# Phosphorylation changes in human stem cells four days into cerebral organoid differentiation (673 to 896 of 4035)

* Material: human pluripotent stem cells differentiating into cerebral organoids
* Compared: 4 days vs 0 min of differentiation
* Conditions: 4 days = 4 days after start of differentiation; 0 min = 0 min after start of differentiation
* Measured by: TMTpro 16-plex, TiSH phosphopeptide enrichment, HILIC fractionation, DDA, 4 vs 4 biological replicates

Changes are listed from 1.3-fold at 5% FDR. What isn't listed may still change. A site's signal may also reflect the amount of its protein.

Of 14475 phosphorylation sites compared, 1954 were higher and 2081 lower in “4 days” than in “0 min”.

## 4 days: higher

| gene | site | protein id | fold | same direction in | q |
| --- | --- | --- | --- | --- | --- |
| VAMP3 | S11 | Q15836 | 2.3× | 4/4 | 0.03 |
| PTPRA | S189 | P18433 | 2.3× | 4/4 | 0.005 |
| MAPK8IP3 | S584 | Q9UPT6 | 2.3× | 3/3 | 0.007 |
| KIF21A | S854 | Q7Z4S6 | 2.3× | 4/4 | 0.006 |
| ENSA | S109 | O43768 | 2.3× | 4/4 | 0.005 |
| YAP1 | S164 | P46937 | 2.3× | 4/4 | 0.008 |
| MDC1 | S504 | Q14676 | 2.3× | 3/3 | 0.004 |
| FAM110B | S261 | Q8TC76 | 2.3× | 3/3 | 0.005 |
| HECW2 | T50 | Q9P2P5 | 2.3× | 4/4 | 0.003 |
| CCDC88A | S1820 | Q3V6T2 | 2.2× | 3/3 | 0.006 |
| FRS2 | S365 | Q8WU20 | 2.2× | 2/2 | 0.01 |
| MAP1B | S1256 | P46821 | 2.2× | 4/4 | 0.001 |
| CHD7 | T2551 | Q9P2D1 | 2.2× | 4/4 | 0.003 |
| MAPK8IP3 | S585 | Q9UPT6 | 2.2× | 4/4 | 0.002 |
| VASH1 | S331 | Q7L8A9 | 2.2× | 4/4 | 0.009 |
| ANP32A | S27 | P39687 | 2.2× | 2/2 | 0.03 |
| PRDM2 | S643 | Q13029 | 2.2× | 4/4 | 0.001 |
| AUTS2 | S319 | Q8WXX7 | 2.2× | 3/3 | 0.02 |
| FBRS | S281 | Q9HAH7 | 2.2× | 3/3 | 0.008 |
| TNS3 | S776 | Q68CZ2 | 2.2× | 4/4 | 0.002 |
| DMXL2 | S434 | Q8TDJ6 | 2.2× | 4/4 | 0.002 |
| UBE2O | S515 | Q9C0C9 | 2.2× | 4/4 | 0.006 |
| TLK2 | S73 | Q86UE8 | 2.2× | 4/4 | 0.006 |
| MCM3 | S681 | P25205 | 2.2× | 4/4 | 0.01 |
| AKAP13 | S1602 | Q12802 | 2.2× | 4/4 | 0.004 |
| NES | S790 | P48681 | 2.2× | 2/2 | 0.03 |
| EPB41L4A | S402 | Q9HCS5 | 2.2× | 4/4 | 0.005 |
| TULP1 | S212 | O00294 | 2.2× | 3/3 | 0.009 |
| TPBG | S418 | Q13641 | 2.2× | 4/4 | 0.005 |
| MAP1B | S1793 | P46821 | 2.2× | 4/4 | 0.001 |
| GTF2F1 | S433 | P35269 | 2.2× | 4/4 | 0.002 |
| PRRT2 | S238 | Q7Z6L0 | 2.2× | 4/4 | 0.002 |
| TMPO | T74 | P42166 | 2.2× | 4/4 | 0.0009 |
| PPP1R10 | S382 | Q96QC0 | 2.2× | 3/3 | 0.004 |
| MAP3K7 | S389 | O43318 | 2.2× | 4/4 | 0.002 |
| NAV1 | S964 | Q8NEY1 | 2.2× | 2/2 | 0.02 |
| SCRIB | S1378 | A0A0G2JNZ2 | 2.2× | 3/3 | 0.02 |
| SETD5 | S591 | Q9C0A6 | 2.2× | 2/2 | 0.04 |
| PALLD | S641 | Q8WX93 | 2.2× | 4/4 | 0.002 |
| GLI3 | S45 | P10071 | 2.2× | 2/2 | 0.02 |
| LLGL1 | S956 | A0A087WW77 | 2.2× | 2/2 | 0.01 |
| USP11 | S648 | P51784 | 2.2× | 4/4 | 0.03 |
| MIB1 | S416 | Q86YT6 | 2.2× | 2/2 | 0.01 |
| BCL9 | S907 | O00512 | 2.2× | 2/2 | 0.02 |
| DOCK3 | S1768 | Q8IZD9 | 2.2× | 2/2 | 0.02 |
| PPP1R3E | S66 | Q9H7J1 | 2.2× | 4/4 | 0.004 |
| PHACTR4 | S176 | Q8IZ21 | 2.2× | 4/4 | 0.002 |
| KDM2B | T493 | Q8NHM5 | 2.2× | 3/3 | 0.004 |
| HEPH | S1145 | Q9BQS7 | 2.2× | 3/3 | 0.01 |
| DIP2C | S70 | E7EPU2 | 2.2× | 3/3 | 0.04 |
| TTC28 | S2224 | Q96AY4 | 2.2× | 4/4 | 0.008 |
| HTATSF1 | S676 | O43719 | 2.2× | 4/4 | 0.002 |
| RILPL1 | T345 | Q5EBL4 | 2.2× | 2/2 | 0.02 |
| VCAN | S1351 | P13611 | 2.2× | 3/3 | 0.008 |
| AFDN | S1799 | P55196 | 2.2× | 4/4 | 0.03 |
| CLIP1 | S348 | P30622 | 2.2× | 2/2 | 0.02 |
| TLE4 | S292 | Q04727 | 2.2× | 4/4 | 0.005 |
| PLEKHG3 | S618 | A1L390 | 2.2× | 4/4 | 0.002 |
| ABI2 | Y213 | Q9NYB9 | 2.2× | 3/3 | 0.01 |
| CTNND2 | S1065 | Q9UQB3 | 2.2× | 4/4 | 0.003 |
| RBM15B | S81 | Q8NDT2 | 2.2× | 3/3 | 0.004 |
| SMARCC2 | S347 | Q8TAQ2 | 2.2× | 4/4 | 0.001 |
| HOMER3 | S256 | Q9NSC5 | 2.2× | 4/4 | 0.003 |
| PDE7A | S84 | Q13946 | 2.2× | 2/2 | 0.02 |
| PLXDC2 | S506 | Q6UX71 | 2.2× | 4/4 | 0.001 |
| MAP1B | S831 | P46821 | 2.2× | 2/2 | 0.01 |
| LARP7 | S337 | Q4G0J3 | 2.2× | 2/2 | 0.03 |
| PKP4 | S447 | Q99569 | 2.2× | 3/3 | 0.007 |
| CBARP | S588 | Q8N350 | 2.2× | 3/3 | 0.009 |
| FAM171B | S779 | Q6P995 | 2.2× | 2/2 | 0.02 |
| FOXK1 | S101 | P85037 | 2.1× | 4/4 | 0.005 |
| TBC1D10B | S687 | Q4KMP7 | 2.1× | 4/4 | 0.003 |
| PRKAA1 | S486 | Q13131 | 2.1× | 3/3 | 0.006 |
| RASSF2 | S145 | P50749 | 2.1× | 4/4 | 0.02 |
| FAM171A1 | S855 | Q5VUB5 | 2.1× | 3/3 | 0.006 |
| MAP1B | T1949 | P46821 | 2.1× | 4/4 | 0.004 |
| FOXO3 | S253 | O43524 | 2.1× | 4/4 | 0.002 |
| PLCH1 | S1535 | Q4KWH8 | 2.1× | 3/3 | 0.03 |
| SSBP4 | S341 | Q9BWG4 | 2.1× | 4/4 | 0.002 |
| ARHGAP28 | S636 | Q9P2N2 | 2.1× | 2/2 | 0.02 |
| USP6NL | S405 | Q92738 | 2.1× | 2/2 | 0.02 |
| CADM1 | T392 | A0A087X1W8 | 2.1× | 3/3 | 0.006 |
| CLASP1 | S559 | Q7Z460 | 2.1× | 2/2 | 0.01 |
| PEX10 | S261 | O60683 | 2.1× | 4/4 | 0.003 |
| OSBPL8 | S328 | Q9BZF1 | 2.1× | 2/2 | 0.03 |
| ZNF800 | S462 | Q2TB10 | 2.1× | 2/2 | 0.02 |
| S1PR2 | S333 | O95136 | 2.1× | 4/4 | 0.002 |
| SDK2 | S2026 | Q58EX2 | 2.1× | 4/4 | 0.003 |
| GAS2L1 | S479 | Q99501 | 2.1× | 3/3 | 0.01 |
| SALL4 | T817 | Q9UJQ4 | 2.1× | 2/2 | 0.02 |
| MAP1B | S1247 | P46821 | 2.1× | 3/3 | 0.004 |
| DENND2B | S622 | P78524 | 2.1× | 3/3 | 0.008 |
| ZNF219 | T106 | Q9P2Y4 | 2.1× | 4/4 | 0.02 |
| SAFB2 | S513 | Q14151 | 2.1× | 2/2 | 0.01 |
| BCORL1 | S599 | Q5H9F3 | 2.1× | 3/3 | 0.007 |
| CHD4 | S1531 | Q14839 | 2.1× | 4/4 | 0.003 |
| FYTTD1 | S16 | Q96QD9 | 2.1× | 2/2 | 0.009 |
| KBTBD11 | S314 | O94819 | 2.1× | 4/4 | 0.006 |
| CCNY | S66 | Q8ND76 | 2.1× | 3/3 | 0.02 |
| SRGAP2 | T429 | O75044 | 2.1× | 3/3 | 0.007 |
| PROX1 | S511 | Q92786 | 2.1× | 2/2 | 0.02 |
| NAV1 | S1014 | Q8NEY1 | 2.1× | 2/2 | 0.04 |
| BCL9 | T155 | O00512 | 2.1× | 4/4 | 0.001 |
| ZNF777 | S623 | Q9ULD5 | 2.1× | 4/4 | 0.002 |
| AKAP12 | S612 | Q02952 | 2.1× | 4/4 | 0.006 |
| BABAM1 | S29 | Q9NWV8 | 2.1× | 4/4 | 0.003 |
| TANC2 | S1476 | Q9HCD6 | 2.1× | 4/4 | 0.02 |
| MAPK8IP3 | T367 | Q9UPT6 | 2.1× | 2/2 | 0.02 |
| ZNF608 | S627 | Q9ULD9 | 2.1× | 4/4 | 0.002 |
| GSK3A | S2 | P49840 | 2.1× | 3/3 | 0.03 |
| ATP2B1 | S1178 | P20020 | 2.1× | 4/4 | 0.001 |
| PHACTR4 | S177 | Q8IZ21 | 2.1× | 2/2 | 0.01 |

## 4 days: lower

| gene name | residue | accession | fold | same direction in | q |
| --- | --- | --- | --- | --- | --- |
| TNIK | S707 | Q9UKE5 | 2.2× | 4/4 | 0.004 |
| ARHGEF19 | S336 | Q8IW93 | 2.2× | 2/2 | 0.01 |
| SRRM2 | T2599 | Q9UQ35 | 2.2× | 4/4 | 0.001 |
| REPS2 | S549 | Q8NFH8 | 2.2× | 2/2 | 0.03 |
| ARHGEF16 | S185 | Q5VV41 | 2.2× | 3/3 | 0.02 |
| WNK2 | S1739 | F8W9F9 | 2.2× | 4/4 | 0.005 |
| NOC2L | S58 | Q9Y3T9 | 2.2× | 4/4 | 0.007 |
| LAMTOR1 | S56 | Q6IAA8 | 2.2× | 4/4 | 0.007 |
| SPAG9 | S815 | O60271 | 2.2× | 3/3 | 0.004 |
| UNG | S14 | P13051 | 2.2× | 3/3 | 0.006 |
| NOLC1 | S508 | Q14978 | 2.2× | 4/4 | 0.002 |
| HDLBP | S944 | Q00341 | 2.2× | 4/4 | 0.01 |
| NPIPA5 | S165 | E9PKD4 | 2.2× | 4/4 | 0.005 |
| KLRG2 | S143 | A4D1S0 | 2.2× | 2/2 | 0.02 |
| MTCL1 | S1661 | Q9Y4B5 | 2.2× | 4/4 | 0.002 |
| NAV2 | S1922 | A0A0A0MTL4 | 2.2× | 4/4 | 0.004 |
| GON4L | S2053 | Q3T8J9 | 2.2× | 2/2 | 0.02 |
| TJP2 | S966 | Q9UDY2 | 2.2× | 4/4 | 0.001 |
| C6orf132 | S736 | Q5T0Z8 | 2.2× | 4/4 | 0.003 |
| CGN | S294 | Q9P2M7 | 2.2× | 4/4 | 0.003 |
| SAMHD1 | T592 | Q9Y3Z3 | 2.2× | 4/4 | 0.001 |
| WDR43 | S77 | Q15061 | 2.2× | 4/4 | 0.006 |
| BCOR | S177 | Q6W2J9 | 2.2× | 2/2 | 0.02 |
| TJP2 | S461 | Q9UDY2 | 2.2× | 4/4 | 0.004 |
| CD2AP | S234 | Q9Y5K6 | 2.2× | 3/3 | 0.005 |
| F11R | S287 | Q9Y624 | 2.2× | 4/4 | 0.01 |
| COIL | T303 | P38432 | 2.2× | 4/4 | 0.001 |
| LIMA1 | S374 | Q9UHB6 | 2.2× | 4/4 | 0.003 |
| RAD51AP1 | S294 | Q96B01 | 2.2× | 4/4 | 0.03 |
| FMNL1 | S184 | O95466 | 2.2× | 2/2 | 0.02 |
| MEPCE | S254 | Q7L2J0 | 2.2× | 4/4 | 0.005 |
| KIF13A | S1529 | Q9H1H9 | 2.2× | 2/2 | 0.03 |
| PPFIA3 | S1164 | O75145 | 2.2× | 4/4 | 0.002 |
| FOXO1 | S329 | Q12778 | 2.2× | 4/4 | 0.002 |
| NCOR2 | T553 | Q9Y618 | 2.2× | 3/3 | 0.005 |
| CABLES1 | S313 | Q8TDN4 | 2.2× | 2/2 | 0.01 |
| RIF1 | S2233 | Q5UIP0 | 2.2× | 2/2 | 0.03 |
| STK10 | T952 | O94804 | 2.2× | 3/3 | 0.02 |
| H2AX | S122 | P16104 | 2.2× | 4/4 | 0.002 |
| ZNF423 | T1159 | Q2M1K9 | 2.2× | 3/3 | 0.05 |
| CLDN6 | Y214 | P56747 | 2.2× | 2/2 | 0.01 |
| LSR | S556 | Q86X29 | 2.2× | 4/4 | 0.008 |
| CARMIL1 | S1291 | Q5VZK9 | 2.2× | 4/4 | 0.003 |
| FGFR3 | S408 | P22607 | 2.2× | 4/4 | 0.007 |
| C6orf132 | S373 | Q5T0Z8 | 2.2× | 4/4 | 0.008 |
| L1TD1 | S737 | Q5T7N2 | 2.2× | 2/2 | 0.04 |
| TNFRSF8 | S444 | P28908 | 2.2× | 2/2 | 0.02 |
| CDKL5 | S306 | O76039 | 2.2× | 4/4 | 0.007 |
| INADL | S522 | A0A2R8Y549 | 2.2× | 4/4 | 0.002 |
| KRT18 | S7 | P05783 | 2.1× | 4/4 | 0.003 |
| ASAP3 | S862 | Q8TDY4 | 2.1× | 4/4 | 0.003 |
| RIF1 | S1454 | Q5UIP0 | 2.1× | 4/4 | 0.002 |
| ORC1 | S273 | Q13415 | 2.1× | 2/2 | 0.01 |
| CDKL5 | S407 | O76039 | 2.1× | 4/4 | 0.002 |
| ANLN | S72 | Q9NQW6 | 2.1× | 3/3 | 0.02 |
| C6orf132 | T681 | Q5T0Z8 | 2.1× | 3/3 | 0.02 |
| NUFIP2 | T87 | Q7Z417 | 2.1× | 4/4 | 0.004 |
| SRRM2 | S1483 | Q9UQ35 | 2.1× | 4/4 | 0.03 |
| LMO7 | S1423 | Q8WWI1 | 2.1× | 3/3 | 0.005 |
| CNKSR2 | T809 | Q8WXI2 | 2.1× | 4/4 | 0.005 |
| KIF20B | S1658 | Q96Q89 | 2.1× | 2/2 | 0.01 |
| RPAP1 | S72 | Q9BWH6 | 2.1× | 2/2 | 0.03 |
| AP3D1 | S829 | O14617 | 2.1× | 4/4 | 0.002 |
| HNRNPU | S271 | Q00839 | 2.1× | 4/4 | 0.04 |
| MELK | S498 | Q14680 | 2.1× | 2/2 | 0.02 |
| UBAP2 | S473 | Q5T6F2 | 2.1× | 4/4 | 0.003 |
| LCK | Y192 | P06239 | 2.1× | 3/3 | 0.02 |
| MIS18BP1 | T161 | Q6P0N0 | 2.1× | 2/2 | 0.01 |
| IRX2 | T316 | Q9BZI1 | 2.1× | 4/4 | 0.02 |
| SH3BP4 | S248 | Q9P0V3 | 2.1× | 4/4 | 0.004 |
| TPRN | S188 | Q4KMQ1 | 2.1× | 4/4 | 0.002 |
| WASL | Y256 | O00401 | 2.1× | 2/2 | 0.04 |
| CHCHD3 | S40 | Q9NX63 | 2.1× | 4/4 | 0.004 |
| NVL | T150 | O15381 | 2.1× | 4/4 | 0.004 |
| SH3BP4 | S877 | Q9P0V3 | 2.1× | 3/3 | 0.008 |
| SLC17A5 | S16 | Q9NRA2 | 2.1× | 2/2 | 0.02 |
| PPP1R13L | S268 | Q8WUF5 | 2.1× | 3/3 | 0.007 |
| LYN | S13 | P07948 | 2.1× | 4/4 | 0.006 |
| SH2D3A | T128 | Q9BRG2 | 2.1× | 3/3 | 0.005 |
| ARHGEF16 | S230 | Q5VV41 | 2.1× | 3/3 | 0.006 |
| KIF20B | T560 | Q96Q89 | 2.1× | 2/2 | 0.02 |
| DNMT3B | S136 | Q9UBC3 | 2.1× | 4/4 | 0.007 |
| EPB41L3 | S762 | Q9Y2J2 | 2.1× | 4/4 | 0.002 |
| TJP2 | T445 | Q9UDY2 | 2.1× | 4/4 | 0.002 |
| PLCB3 | S480 | Q01970 | 2.1× | 3/3 | 0.007 |
| MAST2 | S1032 | Q6P0Q8 | 2.1× | 2/2 | 0.02 |
| RRBP1 | S615 | Q9P2E9 | 2.1× | 4/4 | 0.003 |
| NOL10 | S607 | Q9BSC4 | 2.1× | 3/3 | 0.005 |
| NOLC1 | T597 | Q14978 | 2.1× | 4/4 | 0.003 |
| ABCD3 | S40 | P28288 | 2.1× | 4/4 | 0.005 |
| SH2D3A | S201 | Q9BRG2 | 2.1× | 2/2 | 0.02 |
| EPHA4 | S887 | P54764 | 2.1× | 4/4 | 0.05 |
| ZFYVE21 | S17 | Q9BQ24 | 2.1× | 4/4 | 0.009 |
| NHERF1 | S294 | O14745 | 2.1× | 3/3 | 0.004 |
| RIF1 | S2195 | Q5UIP0 | 2.1× | 3/3 | 0.007 |
| IRX1 | S447 | P78414 | 2.1× | 4/4 | 0.03 |
| NAV1 | S90 | Q8NEY1 | 2.1× | 4/4 | 0.002 |
| RSL1D1 | T401 | O76021 | 2.1× | 4/4 | 0.002 |
| CTTNBP2 | S1524 | Q8WZ74 | 2.1× | 4/4 | 0.003 |
| CRYBG1 | S510 | Q9Y4K1 | 2.1× | 3/3 | 0.02 |
| RRAGC | S95 | Q9HB90 | 2.1× | 4/4 | 0.002 |
| MAP4 | S787 | P27816 | 2.1× | 4/4 | 0.006 |
| HECTD1 | S1569 | Q9ULT8 | 2.1× | 2/2 | 0.02 |
| RIF1 | S782 | Q5UIP0 | 2.1× | 4/4 | 0.002 |
| TJP2 | S978 | Q9UDY2 | 2.1× | 4/4 | 0.01 |
| AUTS2 | S820 | Q8WXX7 | 2.1× | 4/4 | 0.006 |
| AKAP1 | S429 | Q92667 | 2.1× | 4/4 | 0.003 |
| MMP15 | S589 | P51511 | 2.1× | 2/2 | 0.03 |
| KIAA1217 | S1568 | Q5T5P2 | 2.1× | 4/4 | 0.007 |
| UTP14A | T541 | Q9BVJ6 | 2.1× | 3/3 | 0.008 |
| SLC16A1 | S213 | P53985 | 2.1× | 4/4 | 0.03 |
| SORBS2 | S166 | O94875 | 2.1× | 4/4 | 0.002 |